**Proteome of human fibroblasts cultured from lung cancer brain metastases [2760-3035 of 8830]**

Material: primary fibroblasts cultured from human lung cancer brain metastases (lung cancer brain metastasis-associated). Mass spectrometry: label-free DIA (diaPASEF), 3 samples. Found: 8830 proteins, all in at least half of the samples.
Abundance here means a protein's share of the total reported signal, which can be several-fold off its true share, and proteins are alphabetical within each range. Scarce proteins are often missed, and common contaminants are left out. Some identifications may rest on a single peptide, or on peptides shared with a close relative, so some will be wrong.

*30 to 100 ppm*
- AAMDC Mth938 domain-containing protein [Q9H7C9]
- AARS2 Alanine--tRNA ligase, mitochondrial [Q5JTZ9]
- ABAT 4-aminobutyrate aminotransferase, mitochondrial [P80404]
- ABCA1 Phospholipid-transporting ATPase ABCA1 [O95477]
- ABHD16A Phosphatidylserine lipase ABHD16A [O95870]
- ABLIM3 Actin-binding LIM protein 3 [O94929]
- ACAD11 Acyl-CoA dehydrogenase family member 11 [Q709F0]
- ACADM Medium-chain specific acyl-CoA dehydrogenase, mitochondrial [P11310]
- ACAP2 Arf-GAP with coiled-coil, ANK repeat and PH domain-containing protein 2 [Q15057]
- AEBP1 Adipocyte enhancer-binding protein 1 [Q8IUX7]
- AGA N(4)-(beta-N-acetylglucosaminyl)-L-asparaginase [P20933]
- AGO1 Protein argonaute-1 [Q9UL18]
- AGPAT1 1-acyl-sn-glycerol-3-phosphate acyltransferase alpha [Q99943]
- AIFM2 Ferroptosis suppressor protein 1 [Q9BRQ8]
- ALG11 GDP-Man:Man(3)GlcNAc(2)-PP-Dol alpha-1,2-mannosyltransferase [Q2TAA5]
- ALG2 Alpha-1,3/1,6-mannosyltransferase ALG2 [Q9H553]
- ALPL Alkaline phosphatase, tissue-nonspecific isozyme [P05186]
- ANO6 Anoctamin-6 [Q4KMQ2]
- APIP Methylthioribulose-1-phosphate dehydratase [Q96GX9]
- APPL1 DCC-interacting protein 13-alpha [Q9UKG1]
- ARHGAP18 Rho GTPase-activating protein 18 [Q8N392]
- ARHGEF17 Rho guanine nucleotide exchange factor 17 [Q96PE2]
- ARMCX1 Armadillo repeat-containing X-linked protein 1 [Q9P291]
- ARPP19 cAMP-regulated phosphoprotein 19 [P56211]
- ASCC3 Activating signal cointegrator 1 complex subunit 3 [Q8N3C0]
- ASPSCR1 Tether containing UBX domain for GLUT4 [Q9BZE9]
- ATL1 Atlastin-1 [Q8WXF7]
- ATM Serine-protein kinase ATM [Q13315]
- ATP2C1 Calcium-transporting ATPase type 2C member 1 [P98194]
- ATP6V0A2 V-type proton ATPase 116 kDa subunit a 2 [Q9Y487]
- ATRX Transcriptional regulator ATRX [P46100]
- ATXN2 Ataxin-2 [Q99700]
- BACC1 BPTF-associated chromatin complex component 1 [Q8IXM2]
- BCR Breakpoint cluster region protein [P11274]
- BNIP1 Vesicle transport protein SEC20 [Q12981]
- C11orf96 Uncharacterized protein C11orf96 [Q7Z7L8]
- C12orf57 Protein C10 [Q99622]
- C8orf82 UPF0598 protein C8orf82 [Q6P1X6]
- CAMK1 Calcium/calmodulin-dependent protein kinase type 1 [Q14012]
- CBX5 Chromobox protein homolog 5 [P45973]
- CCDC50 Coiled-coil domain-containing protein 50 [Q8IVM0]
- CCDC6 Coiled-coil domain-containing protein 6 [Q16204]
- CCDC93 Coiled-coil domain-containing protein 93 [Q567U6]
- CDH6 Cadherin-6 [P55285]
- CDKN2AIPNL CDKN2AIP N-terminal-like protein [Q96HQ2]
- CHTOP Chromatin target of PRMT1 protein [Q9Y3Y2]
- CIAO2B Cytosolic iron-sulfur assembly component 2B [Q9Y3D0]
- CLASP2 CLIP-associating protein 2 [O75122]
- CLIC2 Chloride intracellular channel protein 2 [O15247]
- CLPP ATP-dependent Clp protease proteolytic subunit, mitochondrial [Q16740]
- CLU Clusterin [P10909]
- CMC1 COX assembly mitochondrial protein homolog [Q7Z7K0]
- CMTM6 CKLF-like MARVEL transmembrane domain-containing protein 6 [Q9NX76]
- CMTR1 Cap-specific mRNA (nucleoside-2'-O-)-methyltransferase 1 [Q8N1G2]
- CNPY4 Protein canopy homolog 4 [Q8N129]
- COG8 Conserved oligomeric Golgi complex subunit 8 [Q96MW5]
- COL4A2 Collagen alpha-2(IV) chain [P08572]
- CORO7 Coronin-7 [P57737]
- CRYL1 Lambda-crystallin homolog [Q9Y2S2]
- CSTF3 Cleavage stimulation factor subunit 3 [Q12996]
- CYP20A1 Cytochrome P450 20A1 [Q6UW02]
- CZIB CXXC motif containing zinc binding protein [Q9NWV4]
- DCAF7 DDB1- and CUL4-associated factor 7 [P61962]
- DDX20 Probable ATP-dependent RNA helicase DDX20 [Q9UHI6]
- DDX42 ATP-dependent RNA helicase DDX42 [Q86XP3]
- DENND4C DENN domain-containing protein 4C [Q5VZ89]
- DHRS4 Dehydrogenase/reductase SDR family member 4 [Q9BTZ2]
- DHTKD1 2-oxoadipate dehydrogenase complex component E1 [Q96HY7]
- DOCK1 Dedicator of cytokinesis protein 1 [Q14185]
- DPY19L1 Protein C-mannosyl-transferase DPY19L1 [Q2PZI1]
- ECM1 Extracellular matrix protein 1 [Q16610]
- EFL1 Elongation factor-like GTPase 1 [Q7Z2Z2]
- EIF1 Eukaryotic translation initiation factor 1 [P41567]
- EIF2B3 Translation initiation factor eIF2B subunit gamma [Q9NR50]
- EIF2D Eukaryotic translation initiation factor 2D [P41214]
- EIF4EBP1 Eukaryotic translation initiation factor 4E-binding protein 1 [Q13541]
- EML3 Echinoderm microtubule-associated protein-like 3 [Q32P44]
- ENTPD1 Ectonucleoside triphosphate diphosphohydrolase 1 [P49961]
- ERBIN Erbin [Q96RT1]
- ERC1 ELKS/Rab6-interacting/CAST family member 1 [Q8IUD2]
- ERI3 ERI1 exoribonuclease 3 [O43414]
- FAF1 FAS-associated factor 1 [Q9UNN5]
- FAM234A Protein FAM234A [Q9H0X4]
- FAM91A1 Protein FAM91A1 [Q658Y4]
- FBXL20 F-box/LRR-repeat protein 20 [Q96IG2]
- FBXW9 F-box/WD repeat-containing protein 9 [Q5XUX1]
- FECH Ferrochelatase, mitochondrial [P22830]
- FKBP8 Peptidyl-prolyl cis-trans isomerase FKBP8 [Q14318]
- FMR1 Fragile X messenger ribonucleoprotein 1 [Q06787]
- FN3K Fructosamine-3-kinase [Q9H479]
- FN3KRP Ketosamine-3-kinase [Q9HA64]
- FTSJ3 pre-rRNA 2'-O-ribose RNA methyltransferase FTSJ3 [Q8IY81]
- GIT1 ARF GTPase-activating protein GIT1 [Q9Y2X7]
- GK Glycerol kinase [P32189]
- GOLGA2 Golgin subfamily A member 2 [Q08379]
- GOLGA3 Golgin subfamily A member 3 [Q08378]
- GRSF1 G-rich sequence factor 1 [Q12849]
- GTF2F1 General transcription factor IIF subunit 1 [P35269]
- GTF3C5 General transcription factor 3C polypeptide 5 [Q9Y5Q8]
- GUSB Beta-glucuronidase [P08236]
- H2AZ1/H2AZ2 Histone H2A.Z [P0C0S5]
- HCFC1 Host cell factor 1 [P51610]
- HEATR1 HEAT repeat-containing protein 1 [Q9H583]
- HERC4 Probable E3 ubiquitin-protein ligase HERC4 [Q5GLZ8]
- HMOX1 Heme oxygenase 1 [P09601]
- HPS5 BLOC-2 complex member HPS5 [Q9UPZ3]
- HSPA4L Heat shock 70 kDa protein 4L [O95757]
- HTT Huntingtin [P42858]
- IFIT3 Interferon-induced protein with tetratricopeptide repeats 3 [O14879]
- IFT25 Intraflagellar transport protein 25 homolog [Q9Y547]
- KHDRBS3 KH domain-containing, RNA-binding, signal transduction-associated protein 3 [O75525]
- KIF13A Kinesin-like protein KIF13A [Q9H1H9]
- LIPA Lysosomal acid lipase/cholesteryl ester hydrolase [P38571]
- LLGL1 Lethal(2) giant larvae protein homolog 1 [Q15334]
- LPCAT1 Lysophosphatidylcholine acyltransferase 1 [Q8NF37]
- LRRC40 Leucine-rich repeat-containing protein 40 [Q9H9A6]
- LSR Lipolysis-stimulated lipoprotein receptor [Q86X29]
- LUC7L Putative RNA-binding protein Luc7-like 1 [Q9NQ29]
- MAP2 Microtubule-associated protein 2 [P11137]
- MCCC2 Methylcrotonoyl-CoA carboxylase beta chain, mitochondrial [Q9HCC0]
- MIA3 Transport and Golgi organization protein 1 homolog [Q5JRA6]
- MICALL1 MICAL-like protein 1 [Q8N3F8]
- MINPP1 Multiple inositol polyphosphate phosphatase 1 [Q9UNW1]
- MPV17 Mitochondrial inner membrane protein Mpv17 [P39210]
- MRAS Ras-related protein M-Ras [O14807]
- MRPL11 Large ribosomal subunit protein uL11m [Q9Y3B7]
- MRPL20 Large ribosomal subunit protein bL20m [Q9BYC9]
- MRPL37 Large ribosomal subunit protein mL37 [Q9BZE1]
- MRPL47 Large ribosomal subunit protein uL29m [Q9HD33]
- MRPL49 Large ribosomal subunit protein mL49 [Q13405]
- MRPS11 Small ribosomal subunit protein uS11m [P82912]
- MRPS17 Small ribosomal subunit protein uS17m [Q9Y2R5]
- MTARC2 Mitochondrial amidoxime reducing component 2 [Q969Z3]
- MTOR Serine/threonine-protein kinase mTOR [P42345]
- MXRA8 Matrix remodeling-associated protein 8 [Q9BRK3]
- MYOM2 Myomesin-2 [P54296]
- NDUFA11 NADH dehydrogenase [ubiquinone] 1 alpha subcomplex subunit 11 [Q86Y39]
- NDUFB1 NADH dehydrogenase [ubiquinone] 1 beta subcomplex subunit 1 [O75438]
- NDUFB8 NADH dehydrogenase [ubiquinone] 1 beta subcomplex subunit 8, mitochondrial [O95169]
- NFU1 NFU1 iron-sulfur cluster scaffold homolog, mitochondrial [Q9UMS0]
- NID2 Nidogen-2 [Q14112]
- NOTCH1 Neurogenic locus notch homolog protein 1 [P46531]
- NOTCH2 Neurogenic locus notch homolog protein 2 [Q04721]
- NT5C 5'(3')-deoxyribonucleotidase, cytosolic type [Q8TCD5]
- NTMT1 N-terminal Xaa-Pro-Lys N-methyltransferase 1 [Q9BV86]
- NUDCD3 NudC domain-containing protein 3 [Q8IVD9]
- NUDT16 U8 snoRNA-decapping enzyme [Q96DE0]
- NUDT9 ADP-ribose pyrophosphatase, mitochondrial [Q9BW91]
- NUP155 Nuclear pore complex protein Nup155 [O75694]
- NUP54 Nucleoporin p54 [Q7Z3B4]
- NUP98 Nuclear pore complex protein Nup98-Nup96 [P52948]
- ODR4 Protein odr-4 homolog [Q5SWX8]
- OSBPL1A Oxysterol-binding protein-related protein 1 [Q9BXW6]
- OSGEP tRNA N6-adenosine threonylcarbamoyltransferase [Q9NPF4]
- OXR1 Oxidation resistance protein 1 [Q8N573]
- PABPN1 Polyadenylate-binding protein 2 [Q86U42]
- PACS1 Phosphofurin acidic cluster sorting protein 1 [Q6VY07]
- PALS2 Protein PALS2 [Q9NZW5]
- PARP10 Protein mono-ADP-ribosyltransferase PARP10 [Q53GL7]
- PARP9 Protein mono-ADP-ribosyltransferase PARP9 [Q8IXQ6]
- PCYT1A Choline-phosphate cytidylyltransferase A [P49585]
- PDE12 2',5'-phosphodiesterase 12 [Q6L8Q7]
- PDP1 [Pyruvate dehydrogenase [acetyl-transferring]]-phosphatase 1, mitochondrial [Q9P0J1]
- PEX14 Peroxisomal membrane protein PEX14 [O75381]
- PFAS Phosphoribosylformylglycinamidine synthase [O15067]
- PFDN4 Prefoldin subunit 4 [Q9NQP4]
- PHF21B PHD finger protein 21B [Q96EK2]
- PHLDA3 Pleckstrin homology-like domain family A member 3 [Q9Y5J5]
- PIGK GPI-anchor transamidase [Q92643]
- PIK3C3 Phosphatidylinositol 3-kinase catalytic subunit type 3 [Q8NEB9]
- PIP4K2B Phosphatidylinositol 5-phosphate 4-kinase type-2 beta [P78356]
- PKN1 Serine/threonine-protein kinase N1 [Q16512]
- PLTP Phospholipid transfer protein [P55058]
- PNN Pinin [Q9H307]
- PODN Podocan [Q7Z5L7]
- POGLUT1 Protein O-glucosyltransferase 1 [Q8NBL1]
- PPAT Amidophosphoribosyltransferase [Q06203]
- PPIF Peptidyl-prolyl cis-trans isomerase F, mitochondrial [P30405]
- PPM1A Protein phosphatase 1A [P35813]
- PPM1H Protein phosphatase 1H [Q9ULR3]
- PPP1R1B Protein phosphatase 1 regulatory subunit 1B [Q9UD71]
- PRKAB1 5'-AMP-activated protein kinase subunit beta-1 [Q9Y478]
- PRUNE1 Exopolyphosphatase PRUNE1 [Q86TP1]
- PTEN Phosphatidylinositol 3,4,5-trisphosphate 3-phosphatase and dual-specificity protein phosphatase PTEN [P60484]
- PTGFRN Prostaglandin F2 receptor negative regulator [Q9P2B2]
- PTPRG Receptor-type tyrosine-protein phosphatase gamma [P23470]
- PYCR3 Pyrroline-5-carboxylate reductase 3 [Q53H96]
- QPCTL Glutaminyl-peptide cyclotransferase-like protein [Q9NXS2]
- RAB11B Ras-related protein Rab-11B [Q15907]
- RAB27A Ras-related protein Rab-27A [P51159]
- RAB40C Ras-related protein Rab-40C [Q96S21]
- RAB8B Ras-related protein Rab-8B [Q92930]
- RAE1 mRNA export factor RAE1 [P78406]
- RBBP7 Histone-binding protein RBBP7 [Q16576]
- RBBP9 Serine hydrolase RBBP9 [O75884]
- RECQL ATP-dependent DNA helicase Q1 [P46063]
- RHBDD2 Rhomboid domain-containing protein 2 [Q6NTF9]
- RIPK1 Receptor-interacting serine/threonine-protein kinase 1 [Q13546]
- RMC1 Regulator of MON1-CCZ1 complex [Q96DM3]
- RNF170 E3 ubiquitin-protein ligase RNF170 [Q96K19]
- RPA3 Replication protein A 14 kDa subunit [P35244]
- RPRD1B Regulation of nuclear pre-mRNA domain-containing protein 1B [Q9NQG5]
- RPTOR Regulatory-associated protein of mTOR [Q8N122]
- SART3 Spliceosome associated factor 3, U4/U6 recycling protein [Q15020]
- SASH1 SAM and SH3 domain-containing protein 1 [O94885]
- SCAF8 SR-related and CTD-associated factor 8 [Q9UPN6]
- SDE2 Splicing regulator SDE2 [Q6IQ49]
- SDHD Succinate dehydrogenase [ubiquinone] cytochrome b small subunit, mitochondrial [O14521]
- SF3A2 Splicing factor 3A subunit 2 [Q15428]
- SGTB Small glutamine-rich tetratricopeptide repeat-containing protein beta [Q96EQ0]
- SHOC2 Leucine-rich repeat protein SHOC-2 [Q9UQ13]
- SIRPA Tyrosine-protein phosphatase non-receptor type substrate 1 [P78324]
- SKIC8 Superkiller complex protein 8 [Q9GZS3]
- SLC31A1 High affinity copper uptake protein 1 [O15431]
- SLC35B2 Adenosine 3'-phospho 5'-phosphosulfate transporter 1 [Q8TB61]
- SLC36A1 Proton-coupled amino acid transporter 1 [Q7Z2H8]
- SLC38A10 Solute carrier family 38 member 10 [Q9HBR0]
- SLC7A5 Large neutral amino acids transporter small subunit 1 [Q01650]
- SLC9A1 Sodium/hydrogen exchanger 1 [P19634]
- SMAP2 Stromal membrane-associated protein 2 [Q8WU79]
- SMG9 Nonsense-mediated mRNA decay factor SMG9 [Q9H0W8]
- SNRPB2 U2 small nuclear ribonucleoprotein B'' [P08579]
- SNW1 SNW domain-containing protein 1 [Q13573]
- SNX27 Sorting nexin-27 [Q96L92]
- SNX8 Sorting nexin-8 [Q9Y5X2]
- STARD3NL STARD3 N-terminal-like protein [O95772]
- STARD5 StAR-related lipid transfer protein 5 [Q9NSY2]
- STAT5A Signal transducer and activator of transcription 5A [P42229]
- SUMF1 Formylglycine-generating enzyme [Q8NBK3]
- SYAP1 Synapse-associated protein 1 [Q96A49]
- SYNC Syncoilin [Q9H7C4]
- SYNE1 Nesprin-1 [Q8NF91]
- SYNGR2 Synaptogyrin-2 [O43760]
- SYNJ2 Synaptojanin-2 [O15056]
- TBC1D2B TBC1 domain family member 2B [Q9UPU7]
- TBC1D9B TBC1 domain family member 9B [Q66K14]
- TBL3 Transducin beta-like protein 3 [Q12788]
- TCERG1 Transcription elongation regulator 1 [O14776]
- TFCP2 Alpha-globin transcription factor CP2 [Q12800]
- TIMM13 Mitochondrial import inner membrane translocase subunit Tim13 [Q9Y5L4]
- TIMM23 Mitochondrial import inner membrane translocase subunit Tim23 [O14925]
- TIMP2 Metalloproteinase inhibitor 2 [P16035]
- TMEM120B Transmembrane protein 120B [A0PK00]
- TMEM201 Transmembrane protein 201 [Q5SNT2]
- TMEM256 Transmembrane protein 256 [Q8N2U0]
- TMEM70 Transmembrane protein 70, mitochondrial [Q9BUB7]
- TNFRSF10B Tumor necrosis factor receptor superfamily member 10B [O14763]
- TOP1 DNA topoisomerase 1 [P11387]
- TOR3A Torsin-3A [Q9H497]
- TRIM22 E3 ubiquitin-protein ligase TRIM22 [Q8IYM9]
- TRIM3 Tripartite motif-containing protein 3 [O75382]
- TRNT1 CCA tRNA nucleotidyltransferase 1, mitochondrial [Q96Q11]
- TST Thiosulfate sulfurtransferase [Q16762]
- UAP1 UDP-N-acetylhexosamine pyrophosphorylase [Q16222]
- UBE4B Ubiquitin conjugation factor E4 B [O95155]
- UBLCP1 Ubiquitin-like domain-containing CTD phosphatase 1 [Q8WVY7]
- UCHL5 Ubiquitin carboxyl-terminal hydrolase isozyme L5 [Q9Y5K5]
- URM1 Ubiquitin-related modifier 1 [Q9BTM9]
- USP7 Ubiquitin carboxyl-terminal hydrolase 7 [Q93009]
- VMA21 Vacuolar ATPase assembly integral membrane protein VMA21 [Q3ZAQ7]
- VPS25 Vacuolar protein-sorting-associated protein 25 [Q9BRG1]
- VPS26C Vacuolar protein sorting-associated protein 26C [O14972]
- VPS37A Vacuolar protein sorting-associated protein 37A [Q8NEZ2]
- WASF2 Actin-binding protein WASF2 [Q9Y6W5]
- WDR19 WD repeat-containing protein 19 [Q8NEZ3]
- WDR26 WD repeat-containing protein 26 [Q9H7D7]
- WDR44 WD repeat-containing protein 44 [Q5JSH3]
- WDR6 tRNA (34-2'-O)-methyltransferase regulator WDR6 [Q9NNW5]
- WDR81 WD repeat-containing protein 81 [Q562E7]
- WWTR1 WW domain-containing transcription regulator protein 1 [Q9GZV5]
- XRN2 5'-3' exoribonuclease 2 [Q9H0D6]
- YES1 Tyrosine-protein kinase Yes [P07947]
- YTHDF3 YTH domain-containing family protein 3 [Q7Z739]
- ZNF207 BUB3-interacting and GLEBS motif-containing protein ZNF207 [O43670]
- ZNF347 Zinc finger protein 347 [Q96SE7]
- ZNF428 Zinc finger protein 428 [Q96B54]